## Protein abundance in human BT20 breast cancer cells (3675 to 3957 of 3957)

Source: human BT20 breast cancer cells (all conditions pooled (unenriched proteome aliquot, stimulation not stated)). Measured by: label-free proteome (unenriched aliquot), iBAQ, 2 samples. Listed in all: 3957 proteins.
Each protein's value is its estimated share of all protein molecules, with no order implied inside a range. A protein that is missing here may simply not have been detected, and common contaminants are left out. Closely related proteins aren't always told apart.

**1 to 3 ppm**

| gene | accession | protein |
| --- | --- | --- |
| ABCC1 | P33527 | Multidrug resistance-associated protein 1 |
| ADGRE5 | P48960 | Adhesion G protein-coupled receptor E5 |
| AFG2A | Q8NB90 | ATPase family gene 2 protein homolog A |
| AGAP3 | Q96P47 | Arf-GAP with GTPase, ANK repeat and PH domain-containing protein 3 |
| AKAP13 | Q12802 | A-kinase anchor protein 13 |
| ANKLE2 | Q86XL3 | Ankyrin repeat and LEM domain-containing protein 2 |
| ANKRD17 | O75179 | Ankyrin repeat domain-containing protein 17 |
| ANKZF1 | Q9H8Y5 | tRNA endonuclease ANKZF1 |
| APIP | Q96GX9 | Methylthioribulose-1-phosphate dehydratase |
| APOE | P02649 | Apolipoprotein E |
| ATP11C | Q8NB49 | Phospholipid-transporting ATPase IG |
| ATP13A3 | Q9H7F0 | Polyamine-transporting ATPase 13A3 |
| CCNYL1 | Q8N7R7 | Cyclin-Y-like protein 1 |
| CEACAM1 | P13688 | Cell adhesion molecule CEACAM1 |
| CHLSN | Q9BRJ6 | Protein cholesin |
| COIL | P38432 | Coilin |
| CSF1 | P09603 | Macrophage colony-stimulating factor 1 |
| CUX1 | P39880 | Homeobox protein cut-like 1 |
| DCP1B | Q8IZD4 | mRNA-decapping enzyme 1B |
| DNAH9 | Q9NYC9 | Dynein axonemal heavy chain 9 |
| ERAL1 | O75616 | GTPase Era, mitochondrial |
| ERAP2 | Q6P179 | Endoplasmic reticulum aminopeptidase 2 |
| FFAR4 | Q5NUL3 | Free fatty acid receptor 4 |
| FOCAD | Q5VW36 | Focadhesin |
| GCFC2 | P16383 | Intron Large complex component GCFC2 |
| GEMIN4 | P57678 | Gem-associated protein 4 |
| GTF3C1 | Q12789 | General transcription factor 3C polypeptide 1 |
| HDAC7 | Q8WUI4 | Histone deacetylase 7 |
| HEATR1 | Q9H583 | HEAT repeat-containing protein 1 |
| HLA-C | P10321 | HLA class I histocompatibility antigen, C alpha chain |
| HP1BP3 | Q5SSJ5 | Heterochromatin protein 1-binding protein 3 |
| IFIH1 | Q9BYX4 | Interferon-induced helicase C domain-containing protein 1 |
| IFIT1 | P09914 | Antiviral innate immune response effector IFIT1 |
| INTS2 | Q9H0H0 | Integrator complex subunit 2 |
| JAK1 | P23458 | Tyrosine-protein kinase JAK1 |
| KNTC1 | P50748 | Kinetochore-associated protein 1 |
| LIG3 | P49916 | DNA ligase 3 |
| LUZP1 | Q86V48 | Leucine zipper protein 1 |
| MACF1 | Q9UPN3 | Microtubule-actin cross-linking factor 1, isoforms 1/2/3/4/5 |
| MAD1L1 | Q9Y6D9 | Mitotic spindle assembly checkpoint protein MAD1 |
| MED1 | Q15648 | Mediator of RNA polymerase II transcription subunit 1 |
| MED12 | Q93074 | Mediator of RNA polymerase II transcription subunit 12 |
| MICAL1 | Q8TDZ2 | [F-actin]-monooxygenase MICAL1 |
| MLH1 | P40692 | DNA mismatch repair protein Mlh1 |
| MROH1 | Q8NDA8 | Maestro heat-like repeat-containing protein family member 1 |
| MTARC2 | Q969Z3 | Mitochondrial amidoxime reducing component 2 |
| NAT1 | P18440 | Arylamine N-acetyltransferase 1 |
| NCOR1 | O75376 | Nuclear receptor corepressor 1 |
| NF1 | P21359 | Neurofibromin |
| NIBAN1 | Q9BZQ8 | Protein Niban 1 |
| NRCAM | Q92823 | Neuronal cell adhesion molecule |
| NUMBL | Q9Y6R0 | Numb-like protein |
| OXSM | Q9NWU1 | 3-oxoacyl-[acyl-carrier-protein] synthase, mitochondrial |
| PCCA | P05165 | Propionyl-CoA carboxylase alpha chain, mitochondrial |
| PCM1 | Q15154 | Pericentriolar material 1 protein |
| PEX11B | O96011 | Peroxisomal membrane protein 11B |
| PHF2 | O75151 | Lysine-specific demethylase PHF2 |
| PHKB | Q93100 | Phosphorylase b kinase regulatory subunit beta |
| PI4KB | Q9UBF8 | Phosphatidylinositol 4-kinase beta |
| PIK3C2A | O00443 | Phosphatidylinositol 4-phosphate 3-kinase C2 domain-containing subunit alpha |
| PIK3R1 | P27986 | Phosphatidylinositol 3-kinase regulatory subunit alpha |
| PLCD1 | P51178 | 1-phosphatidylinositol 4,5-bisphosphate phosphodiesterase delta-1 |
| POLR3F | Q9H1D9 | DNA-directed RNA polymerase III subunit RPC6 |
| PPIP5K1 | Q6PFW1 | Inositol hexakisphosphate and diphosphoinositol-pentakisphosphate kinase 1 |
| PREX1 | Q8TCU6 | Phosphatidylinositol 3,4,5-trisphosphate-dependent Rac exchanger 1 protein |
| PRPF40B | Q6NWY9 | Pre-mRNA-processing factor 40 homolog B |
| PRRC2A | P48634 | Protein PRRC2A |
| PRRC2B | Q5JSZ5 | Protein PRRC2B |
| RALGAPA1 | Q6GYQ0 | Ral GTPase-activating protein subunit alpha-1 |
| RALGAPA2 | Q2PPJ7 | Ral GTPase-activating protein subunit alpha-2 |
| RBM15 | Q96T37 | RNA-binding protein 15 |
| RBMXL1 | Q96E39 | RNA binding motif protein, X-linked-like-1 |
| REEP3 | Q6NUK4 | Receptor expression-enhancing protein 3 |
| RHPN2/RHPN2P1 | Q8IUC4 | Rhophilin-2 |
| RIF1 | Q5UIP0 | Telomere-associated protein RIF1 |
| RING1 | Q06587 | E3 ubiquitin-protein ligase RING1 |
| RIPOR1 | Q6ZS17 | Rho family-interacting cell polarization regulator 1 |
| RMI2 | Q96E14 | RecQ-mediated genome instability protein 2 |
| SEH1L | Q96EE3 | Nucleoporin SEH1 |
| SFXN3 | Q9BWM7 | Sideroflexin-3 |
| SLC6A15 | Q9H2J7 | Sodium-dependent neutral amino acid transporter B(0)AT2 |
| SOAT1 | P35610 | Sterol O-acyltransferase 1 |
| SP100 | P23497 | Nuclear autoantigen Sp-100 |
| STAT2 | P52630 | Signal transducer and activator of transcription 2 |
| SUSD2 | Q9UGT4 | Sushi domain-containing protein 2 |
| SYNRG | Q9UMZ2 | Synergin gamma |
| TACC1 | O75410 | Transforming acidic coiled-coil-containing protein 1 |
| TASOR2 | Q5VWN6 | Protein TASOR 2 |
| TBC1D22A | Q8WUA7 | TBC1 domain family member 22A |
| TBK1 | Q9UHD2 | Serine/threonine-protein kinase TBK1 |
| TCEAL4/TCEAL2 | Q96EI5 | Transcription elongation factor A protein-like 4 |
| TEX2 | Q8IWB9 | Testis-expressed protein 2 |
| THADA | Q6YHU6 | tRNA (32-2'-O)-methyltransferase regulator THADA |
| THBS1 | P07996 | Thrombospondin-1 |
| TRIM47 | Q96LD4 | E3 ubiquitin-protein ligase TRIM47 |
| TRUB1 | Q8WWH5 | Pseudouridylate synthase TRUB1 |
| TTF2 | Q9UNY4 | Transcription termination factor 2 |
| TUBA1A | Q71U36 | Tubulin alpha-1A chain |
| TXLNG | Q9NUQ3 | Gamma-taxilin |
| UBE4B | O95155 | Ubiquitin conjugation factor E4 B |
| USP40 | Q9NVE5 | Ubiquitin carboxyl-terminal hydrolase 40 |
| VIRMA | Q69YN4 | Protein virilizer homolog |
| WASHC2A | Q641Q2 | WASH complex subunit 2A |
| WDFY3 | Q8IZQ1 | WD repeat and FYVE domain-containing protein 3 |
| WDR33 | Q9C0J8 | pre-mRNA 3' end processing protein WDR33 |
| WDR36 | Q8NI36 | WD repeat-containing protein 36 |
| WDR43 | Q15061 | WD repeat-containing protein 43 |
| WIPI2 | Q9Y4P8 | WD repeat domain phosphoinositide-interacting protein 2 |
| ZMAT2 | Q96NC0 | Zinc finger matrin-type protein 2 |
| ZRANB2 | O95218 | Zinc finger Ran-binding domain-containing protein 2 |
| ZZEF1 | O43149 | Zinc finger ZZ-type and EF-hand domain-containing protein 1 |

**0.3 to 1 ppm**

| gene name | protein id | description |
| --- | --- | --- |
| ACOT11 | Q8WXI4 | Acyl-coenzyme A thioesterase 11 |
| ADCK5 | Q3MIX3 | Uncharacterized aarF domain-containing protein kinase 5 |
| ARFGEF1 | Q9Y6D6 | Brefeldin A-inhibited guanine nucleotide-exchange protein 1 |
| ARFGEF3 | Q5TH69 | Brefeldin A-inhibited guanine nucleotide-exchange protein 3 |
| ARHGEF10 | O15013 | Rho guanine nucleotide exchange factor 10 |
| ARHGEF17 | Q96PE2 | Rho guanine nucleotide exchange factor 17 |
| ARID4B | Q4LE39 | AT-rich interactive domain-containing protein 4B |
| ASPSCR1 | Q9BZE9 | Tether containing UBX domain for GLUT4 |
| ATF7IP | Q6VMQ6 | Activating transcription factor 7-interacting protein 1 |
| ATM | Q13315 | Serine-protein kinase ATM |
| ATP2B1 | P20020 | Plasma membrane calcium-transporting ATPase 1 |
| BCLAF1 | Q9NYF8 | Bcl-2-associated transcription factor 1 |
| BTAF1 | O14981 | TATA-binding protein-associated factor 172 |
| C2CD5 | Q86YS7 | C2 domain-containing protein 5 |
| CBL | P22681 | E3 ubiquitin-protein ligase CBL |
| CDK11A | Q9UQ88 | Cyclin-dependent kinase 11A |
| CDK12 | Q9NYV4 | Cyclin-dependent kinase 12 |
| CDKN1B | P46527 | Cyclin-dependent kinase inhibitor 1B |
| CHD7 | Q9P2D1 | Chromodomain-helicase-DNA-binding protein 7 |
| CLASP1 | Q7Z460 | CLIP-associating protein 1 |
| CPEB4/CPEB2 | Q17RY0 | Cytoplasmic polyadenylation element-binding protein 4 |
| CRNKL1 | Q9BZJ0 | Crooked neck-like protein 1 |
| CWF19L1 | Q69YN2 | CWF19-like protein 1 |
| DAB2IP | Q5VWQ8 | Disabled homolog 2-interacting protein |
| DDHD1 | Q8NEL9 | Phospholipase DDHD1 |
| DDX54 | Q8TDD1 | ATP-dependent RNA helicase DDX54 |
| DDX55 | Q8NHQ9 | ATP-dependent RNA helicase DDX55 |
| DDX60 | Q8IY21 | Probable ATP-dependent RNA helicase DDX60 |
| DNMBP | Q6XZF7 | Dynamin-binding protein |
| DOP1B | Q9Y3R5 | Protein DOP1B |
| DYNC2H1 | Q8NCM8 | Cytoplasmic dynein 2 heavy chain 1 |
| DYNLL1 | P63167 | Dynein light chain 1, cytoplasmic |
| EEF2K | O00418 | Eukaryotic elongation factor 2 kinase |
| ELP2 | Q6IA86 | Elongator complex protein 2 |
| EP300 | Q09472 | Histone acetyltransferase p300 |
| ERCC6L | Q2NKX8 | DNA excision repair protein ERCC-6-like |
| ERO1B | Q86YB8 | ERO1-like protein beta |
| FANCI | Q9NVI1 | Fanconi anemia group I protein |
| FCHO2 | Q0JRZ9 | F-BAR domain only protein 2 |
| FRY | Q5TBA9 | Protein furry homolog |
| FTSJ3 | Q8IY81 | pre-rRNA 2'-O-ribose RNA methyltransferase FTSJ3 |
| GCC2 | Q8IWJ2 | GRIP and coiled-coil domain-containing protein 2 |
| GGT1/GGTLC2/GGTLC3 | P19440 | Glutathione hydrolase 1 proenzyme |
| GIT1 | Q9Y2X7 | ARF GTPase-activating protein GIT1 |
| GOLGA1 | Q92805 | Golgin subfamily A member 1 |
| GREB1 | Q4ZG55 | Protein GREB1 |
| HECTD1 | Q9ULT8 | E3 ubiquitin-protein ligase HECTD1 |
| HELLS | Q9NRZ9 | Lymphoid-specific helicase |
| HELZ | P42694 | Probable helicase with zinc finger domain |
| HIRIP3 | Q9BW71 | HIRA-interacting protein 3 |
| HPS5 | Q9UPZ3 | BLOC-2 complex member HPS5 |
| INPPL1 | O15357 | Phosphatidylinositol 3,4,5-trisphosphate 5-phosphatase 2 |
| INTS1 | Q8N201 | Integrator complex subunit 1 |
| INTS10 | Q9NVR2 | Integrator complex subunit 10 |
| ITSN1 | Q15811 | Intersectin-1 |
| KDM2A | Q9Y2K7 | Lysine-specific demethylase 2A |
| KIF15 | Q9NS87 | Kinesin-like protein KIF15 |
| KIF1C | O43896 | Kinesin-like protein KIF1C |
| KIF21A | Q7Z4S6 | Kinesin-like protein KIF21A |
| KIF2A | O00139 | Kinesin-like protein KIF2A |
| KIFAP3 | Q92845 | Kinesin-associated protein 3 |
| KLC2 | Q9H0B6 | Kinesin light chain 2 |
| KMT2C | Q8NEZ4 | Histone-lysine N-methyltransferase 2C |
| LAMB1 | P07942 | Laminin subunit beta-1 |
| LARP4B | Q92615 | La-related protein 4B |
| LRRC8A | Q8IWT6 | Volume-regulated anion channel subunit LRRC8A |
| LTN1 | O94822 | E3 ubiquitin-protein ligase listerin |
| MAP1B | P46821 | Microtubule-associated protein 1B |
| MAP9 | Q49MG5 | Microtubule-associated protein 9 |
| MKRN2 | Q9H000 | E3 ubiquitin-protein ligase makorin-2 |
| MLPH | Q9BV36 | Melanophilin |
| MORC3 | Q14149 | MORC family CW-type zinc finger protein 3 |
| MPRIP | Q6WCQ1 | Myosin phosphatase Rho-interacting protein |
| MTCL2 | O94964 | Microtubule cross-linking factor 2 |
| MTMR1 | Q13613 | Phosphatidylinositol-3-phosphate phosphatase MTMR1 |
| MTMR2 | Q13614 | Phosphatidylinositol-3,5-bisphosphate 3-phosphatase MTMR2 |
| MYO5C | Q9NQX4 | Unconventional myosin-Vc |
| NBEAL2 | Q6ZNJ1 | Neurobeachin-like protein 2 |
| NCAPG2 | Q86XI2 | Condensin-2 complex subunit G2 |
| NCOR2 | Q9Y618 | Nuclear receptor corepressor 2 |
| NEXN | Q0ZGT2 | Nexilin |
| NLE1 | Q9NVX2 | Notchless protein homolog 1 |
| NT5DC2 | Q9H857 | 5'-nucleotidase domain-containing protein 2 |
| NUP160 | Q12769 | Nuclear pore complex protein Nup160 |
| PATL1 | Q86TB9 | Protein PAT1 homolog 1 |
| PCNT | O95613 | Pericentrin |
| PDE4D | Q08499 | 3',5'-cyclic-AMP phosphodiesterase 4D |
| PDE4DIP | Q5VU43 | Myomegalin |
| PDE5A | O76074 | cGMP-specific 3',5'-cyclic phosphodiesterase |
| PHF3 | Q92576 | PHD finger protein 3 |
| PHKA1 | P46020 | Phosphorylase b kinase regulatory subunit alpha, skeletal muscle isoform |
| PIK3C3 | Q8NEB9 | Phosphatidylinositol 3-kinase catalytic subunit type 3 |
| PIK3R2 | O00459 | Phosphatidylinositol 3-kinase regulatory subunit beta |
| PNPLA6 | Q8IY17 | Patatin-like phospholipase domain-containing protein 6 |
| POGZ | Q7Z3K3 | Pogo transposable element with ZNF domain |
| POLA1 | P09884 | DNA polymerase alpha catalytic subunit |
| POLA2 | Q14181 | DNA polymerase alpha subunit B |
| POLB | P06746 | DNA polymerase beta |
| POLRMT | O00411 | DNA-directed RNA polymerase, mitochondrial |
| PRIM1 | P49642 | DNA primase small subunit |
| PTPMT1 | Q8WUK0 | Phosphatidylglycerophosphatase and protein-tyrosine phosphatase 1 |
| PUM2 | Q8TB72 | Pumilio homolog 2 |
| PUS7L | Q9H0K6 | Pseudouridylate synthase PUS7L |
| RASAL2 | Q9UJF2 | Ras GTPase-activating protein nGAP |
| RBM12B | Q8IXT5 | RNA-binding protein 12B |
| RFC1 | P35251 | Replication factor C subunit 1 |
| RIGI | O95786 | Antiviral innate immune response receptor RIG-I |
| RPAP1 | Q9BWH6 | RNA polymerase II-associated protein 1 |
| RPP40 | O75818 | Ribonuclease P protein subunit p40 |
| RPUSD2 | Q8IZ73 | Pseudouridylate synthase RPUSD2 |
| SAP30BP | Q9UHR5 | SAP30-binding protein |
| SDAD1 | Q9NVU7 | Protein SDA1 homolog |
| SLC7A2 | P52569 | Cationic amino acid transporter 2 |
| SMARCA2 | P51531 | SWI/SNF-related matrix-associated actin-dependent regulator of chromatin subfamily A member 2 |
| SMARCAD1 | Q9H4L7 | SWI/SNF-related matrix-associated actin-dependent regulator of chromatin subfamily A containing DEAD/H box 1 |
| SNX30 | Q5VWJ9 | Sorting nexin-30 |
| STK11IP | Q8N1F8 | Serine/threonine-protein kinase 11-interacting protein |
| STXBP5 | Q5T5C0 | Syntaxin-binding protein 5 |
| SYNJ1 | O43426 | Synaptojanin-1 |
| TANC2 | Q9HCD6 | Protein TANC2 |
| TAOK1 | Q7L7X3 | Serine/threonine-protein kinase TAO1 |
| TBC1D2B | Q9UPU7 | TBC1 domain family member 2B |
| TLK2 | Q86UE8 | Serine/threonine-protein kinase tousled-like 2 |
| TRAPPC9 | Q96Q05 | Trafficking protein particle complex subunit 9 |
| TRIM29 | Q14134 | Tripartite motif-containing protein 29 |
| TRIO | O75962 | Triple functional domain protein |
| UCKL1 | Q9NWZ5 | Uridine-cytidine kinase-like 1 |
| UHRF1 | Q96T88 | E3 ubiquitin-protein ligase UHRF1 |
| USP32 | Q8NFA0 | Ubiquitin carboxyl-terminal hydrolase 32 |
| USP48 | Q86UV5 | Ubiquitin carboxyl-terminal hydrolase 48 |
| VEZF1 | Q14119 | Vascular endothelial zinc finger 1 |
| VPS39 | Q96JC1 | Vam6/Vps39-like protein |
| WWC3 | Q9ULE0 | Protein WWC3 |
| XPNPEP3 | Q9NQH7 | Xaa-Pro aminopeptidase 3 |
| ZC3H4 | Q9UPT8 | Zinc finger CCCH domain-containing protein 4 |
| ZNF217 | O75362 | Zinc finger protein 217 |
| ZNF622 | Q969S3 | Cytoplasmic 60S subunit biogenesis factor ZNF622 |
| ZNF687 | Q8N1G0 | Zinc finger protein 687 |
| ZSWIM8 | A7E2V4 | Zinc finger SWIM domain-containing protein 8 |

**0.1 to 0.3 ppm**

| symbol | protein id | protein name |
| --- | --- | --- |
| AGPAT5 | Q9NUQ2 | 1-acyl-sn-glycerol-3-phosphate acyltransferase epsilon |
| AMOT | Q4VCS5 | Angiomotin |
| ATRX | P46100 | Transcriptional regulator ATRX |
| CAMSAP3 | Q9P1Y5 | Calmodulin-regulated spectrin-associated protein 3 |
| CDC42BPA | Q5VT25 | Serine/threonine-protein kinase MRCK alpha |
| CIC | Q96RK0 | Protein capicua homolog |
| CIT | O14578 | Citron Rho-interacting kinase |
| DNM1 | Q05193 | Dynamin-1 |
| EP400 | Q96L91 | E1A-binding protein p400 |
| FLNC | Q14315 | Filamin-C |
| GON4L | Q3T8J9 | GON-4-like protein |
| HECTD4 | Q9Y4D8 | Probable E3 ubiquitin-protein ligase HECTD4 |
| KIF20B | Q96Q89 | Kinesin-like protein KIF20B |
| MDN1 | Q9NU22 | Midasin |
| NEB | P20929 | Nebulin |
| NOTCH2 | Q04721 | Neurogenic locus notch homolog protein 2 |
| OMA1 | Q96E52 | Metalloendopeptidase OMA1, mitochondrial |
| PATJ | Q8NI35 | InaD-like protein |
| PCLO | Q9Y6V0 | Protein piccolo |
| POLR3E | Q9NVU0 | DNA-directed RNA polymerase III subunit RPC5 |
| RECQL5 | O94762 | ATP-dependent DNA helicase Q5 |
| SETX | Q7Z333 | Probable helicase senataxin |
| SMG1 | Q96Q15 | Serine/threonine-protein kinase SMG1 |
| SYTL2 | Q9HCH5 | Synaptotagmin-like protein 2 |
| TACC2 | O95359 | Transforming acidic coiled-coil-containing protein 2 |
| TRAPPC10 | P48553 | Trafficking protein particle complex subunit 10 |
| TRAPPC11 | Q7Z392 | Trafficking protein particle complex subunit 11 |
| TSC2 | P49815 | Tuberin |
| USP11 | P51784 | Ubiquitin carboxyl-terminal hydrolase 11 |

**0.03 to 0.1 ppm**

| gene | protein id | protein name |
| --- | --- | --- |
| CENPF | P49454 | Centromere protein F |
| SPECC1 | Q5M775 | Cytospin-B |
| SVIL | O95425 | Supervillin |

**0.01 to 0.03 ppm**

| symbol | protein id | description |
| --- | --- | --- |
| TTN | Q8WZ42 | Titin |